## Protein content of untreated human HepG2 hepatoblastoma cells (1 to 165 of 330)

HepG2 is a cell line derived from a human hepatoblastoma and is widely used as a model of liver cells. These untreated cells served as controls in a study of caffeine and trigonelline, two bioactive compounds in coffee. Whole cells were lysed in SDS buffer, digested with trypsin and measured by label-free mass spectrometry.

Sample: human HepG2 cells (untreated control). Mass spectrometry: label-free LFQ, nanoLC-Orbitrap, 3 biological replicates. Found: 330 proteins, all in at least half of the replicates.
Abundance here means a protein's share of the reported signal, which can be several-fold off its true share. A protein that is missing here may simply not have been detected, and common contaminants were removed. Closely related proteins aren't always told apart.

H2BC14/H2BC15/H2BC9/…: 7.1%; H4C1: 4.3%; ACTG1/ACTB: 3.9%; H2AC20/H2AC18: 3.1%; EEF1A1/EEF1A1P5/EEF1A2: 2.3%; H3C1/H3-4: 2%; HSP90AB1: 1.5%; HSPD1: 1.5%; TUBB4B/TUBB4A: 1.5%; GAPDH: 1.4%; TUBA1C: 1.4%; HSPA5: 1.4%; ENO1: 1.2%; PPIA: 1.2%; HSPA8: 1.1%; ALDOA: 1.1%.
TPI1: 1%; PRDX1: 0.98%; TUBB: 0.94%; NME2/NME2P1: 0.93%; H1-4/H1-3: 0.87%; PEBP1: 0.81%; LDHA: 0.79%; DHRS2: 0.7%; KRT8: 0.68%; AKR1C1: 0.68%; PGAM1: 0.68%; NCL: 0.66%; KRT18: 0.59%; PKM: 0.58%; PDIA3: 0.57%; MIF: 0.56%.
P4HB: 0.53%; TUBA1B/TUBA4A: 0.53%; PFN1: 0.52%; IDH1: 0.52%; PDIA6: 0.52%; SFN: 0.5%; CFL1: 0.48%; GLUD1/GLUD2: 0.48%; NPM1: 0.48%; RPL11: 0.47%; RPLP2: 0.47%; YWHAZ: 0.46%; SLC25A6: 0.46%; PGK1: 0.45%; UBA52/RPS27A/UBB/…: 0.45%; RPS5: 0.44%.
HSP90B1: 0.43%; HSP90AA1: 0.43%; RPL18: 0.42%; HSPE1: 0.42%; UGDH: 0.41%; FASN: 0.4%; PAICS: 0.39%; IPO4: 0.39%; FSCN1: 0.39%; RPL23A: 0.36%; HNRNPC: 0.36%; TKT: 0.35%; CLIC1: 0.35%; CCT2: 0.35%; CALR: 0.34%; YWHAB: 0.34%.
RPLP1: 0.34%; HNRNPA2B1: 0.34%; RPSA: 0.34%; ATP5F1B: 0.33%; AHCY: 0.33%; HNRNPA1/HNRNPA1L3: 0.33%; ACTN4: 0.33%; RPS3A: 0.32%; PPIB: 0.32%; SLC2A3/SLC2A14: 0.32%; EEF2: 0.31%; RPL13: 0.31%; TXN: 0.31%; TXNDC5: 0.3%; TUFM: 0.3%; CCT3: 0.29%.
RPS12: 0.29%; HNRNPH1: 0.29%; RPL4: 0.28%; HSPA1B/HSPA1A: 0.28%; LMNA: 0.28%; RPL18A: 0.28%; ACAT2: 0.28%; RPS11: 0.27%; H2AZ2/H2AZ1: 0.27%; RPS16: 0.27%; HNRNPK: 0.27%; FUS: 0.27%; RPL23: 0.26%; ATP5F1A: 0.26%; RPL31: 0.26%; HNRNPU: 0.26%.
ANXA5: 0.26%; RPL19: 0.26%; PCBP1: 0.26%; HNRNPD: 0.26%; RPL29: 0.26%; PRDX2: 0.26%; RPLP0/RPLP0P6: 0.26%; RPL10: 0.26%; RPS4X: 0.25%; SLC2A1: 0.25%; HMGA2: 0.25%; ARF3/ARF1: 0.25%, seen in 2 of 3; HNRNPL: 0.25%; RPS25: 0.25%; SERBP1: 0.24%; ALDH1A1: 0.24%.
HSPA9: 0.24%; PRDX3: 0.24%; RPN2: 0.24%; HMGB1/HMGB1P1: 0.24%; PRDX6: 0.24%; GPI: 0.23%; AKR1C3: 0.22%; ALDH18A1: 0.22%; NQO1: 0.22%; MDH2: 0.22%; CANX: 0.22%; RPL35: 0.22%; GPC3: 0.22%; RAN: 0.22%; RPS8: 0.21%; SFPQ: 0.21%.
RPL6: 0.2%; RPL15: 0.2%, seen in 2 of 3; TPM4/TPM1/TPM2/…: 0.2%; XRCC5: 0.2%; VDAC1: 0.2%; EIF4A1: 0.2%; TALDO1: 0.2%; RPL7A: 0.19%; RPL13A: 0.19%; RPS2: 0.19%; RPS20: 0.19%; RPS3: 0.19%; RPL7: 0.19%; RPL8: 0.18%; HNRNPM: 0.18%; RPL5: 0.18%.
AKR1C2: 0.18%; RPS7: 0.18%; PDLIM1: 0.18%; RPS27L/RPS27: 0.18%; PCNA: 0.17%; RACK1: 0.17%; GDI2: 0.17%; PTBP1: 0.17%; CCT6A: 0.17%; CCT8: 0.16%; RAB1A: 0.16%; PDIA4: 0.16%; TCP1: 0.16%; ERP29: 0.16%; SERPINH1: 0.16%; VCP: 0.15%.
RPS9: 0.15%; EEF1G: 0.15%; FDXR: 0.15%; PTGES3: 0.15%; BCAM: 0.15%.

Histones, actin, tubulins, elongation factor 1-alpha, chaperones such as HSP90, HSP60 and BiP, and glycolytic enzymes (GAPDH, enolase, aldolase A, triosephosphate isomerase, lactate dehydrogenase A) lead the list, as expected for a proliferating cultured line. Keratins 8 and 18, the simple-epithelium pair found in hepatocytes, are prominent. The reductases AKR1C1 and DHRS2, both highly expressed in HepG2, also rank near the top. Coverage is shallow, so only the more abundant proteins are represented.